# Sus scrofa HSD17B8 (3R)-3-hydroxyacyl-CoA dehydrogenase [Q9XT00]

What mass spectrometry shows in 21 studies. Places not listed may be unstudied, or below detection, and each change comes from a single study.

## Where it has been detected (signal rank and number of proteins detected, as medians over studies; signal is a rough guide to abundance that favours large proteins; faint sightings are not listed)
right ventricle  no. 630 of 5000 (1 study)
left ventricle  no. 690 of 5000 (1 study)
heart  no. 730 of 2400 (1 study)
right atrium  no. 1100 of 5200 (1 study)
sperm  no. 650 of 1700 (1 study)
liver  no. 980 of 3700 (2 studies, 930 to 1000)
left atrium  no. 1200 of 5200 (1 study)
heart left ventricle  no. 880 of 2400 (2 studies, 870 to 900)
sperm  no. 740 of 1500 (2 studies, 650 to 820)
heart  no. 860 of 1400 (1 study)
kidney  no. 1400 of 3300 (1 study)
caudate nucleus  no. 1800 of 5100 (1 study)
longissimus dorsi muscle  no. 1800 of 5100 (1 study)
skeletal muscle  no. 1400 of 3000 (1 study)
granulosa cells  no. 1800 of 3100 (1 study)
duodenum  no. 1900 of 3500 (1 study)
ileum  no. 1900 of 3300 (1 study)
pancreas  no. 2700 of 6500 (2 studies, 1700 to 3600)
cerebral cortex  no. 2300 of 4600 (1 study)
jejunum  no. 2300 of 3500 (1 study)
lung  no. 2900 of 4600 (1 study)
pancreatic ductal organoids  no. 4300 of 8300 (1 study)
anterior pituitary cells  no. 3900 of 6400 (1 study)

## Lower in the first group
skeletal muscle (tibialis cranialis) of 3.5-month-old pigs | Duchenne muscular dystrophy model (DMD exon 52 deletion) vs wild type | 2.3× (n=3)